**Glu-Asn**

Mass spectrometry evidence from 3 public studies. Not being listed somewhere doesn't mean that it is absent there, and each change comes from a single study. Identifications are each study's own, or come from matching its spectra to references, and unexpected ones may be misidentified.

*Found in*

  cultured cells (Eggerthella lenta) — 1 study
  cultured cells (Fusobacterium nucleatum) — 1 study
  jejunum lumen (Homo sapiens) — 1 study
  intestinal lumen (Homo sapiens) — 1 study
  stool (Homo sapiens) — 1 study